COX10 – Protoheme IX farnesyltransferase, mitochondrial, Homo sapiens

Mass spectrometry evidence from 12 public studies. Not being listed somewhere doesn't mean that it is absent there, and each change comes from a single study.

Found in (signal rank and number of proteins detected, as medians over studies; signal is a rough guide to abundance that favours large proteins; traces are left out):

CD4+ T cells [#3900 of 7700 (1 study)]
Flp-In T-REx 293 cells [#4900 of 8300 (1 study)]
SU.86.86 cells [#4900 of 7900 (1 study)]
HCT116 cells [#4700 of 6700 (1 study)]

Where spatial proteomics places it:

mitochondrion [NCI-H1568 cells, NCI-H1975 cells, NCI-H2009 cells, NCI-H727 cells]
mitochondrial membrane [HCC827 cells, NCI-H322 cells, U251 cells]

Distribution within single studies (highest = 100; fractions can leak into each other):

fractions of MDA-MB-231 cells: motile vesicles 100, blebbisomes 73, large extracellular vesicles 11

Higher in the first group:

human A673 Ewing sarcoma cells; 3D culture vs 2D adherent culture, control shGFP cells: 1.3× (n=3)
human SH-SY5Y neuroblastoma cells; differentiation for 10 days vs undifferentiated, wild type: 1.7× (n=3)
human UM-Chor1 chordoma cells expressing Cas9; TBXT-inhibiting DARPin D4 vs control DARPin E3_5, both with non-targeting sgRNA: quantified only in TBXT inhibition (n=3)

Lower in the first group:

H9 human embryonic stem cells differentiating into induced neurons by NGN2 induction; day 12 vs day 0 of neuronal differentiation: 1.7× (n=2)
human PC-3 prostate cancer cells; β-boswellic acid (50 µM, 48 h) vs untreated: 1.9× (n=3)